## ALPK2 (Alpha kinase 2), Chlorocebus sabaeus [A0A0D9RZY7]

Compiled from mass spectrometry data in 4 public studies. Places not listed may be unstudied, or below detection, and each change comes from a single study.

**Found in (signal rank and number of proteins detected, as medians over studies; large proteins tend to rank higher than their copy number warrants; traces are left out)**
- Vero E6 cells	no. 700 of 5100 (2 studies, 300 to 1100)
- Vero E6 cells (Chlorocebus sabaeus with Severe acute respiratory syndrome coronavirus 2)	no. 1900 of 4400 (3 studies, 850 to 2900)
- COS-7 cells	no. 3300 of 7900 (1 study)

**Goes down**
- SARS-CoV-2 infection (24 h) vs mock — Vero E6 African green monkey kidney cells — 1.4× (n=3)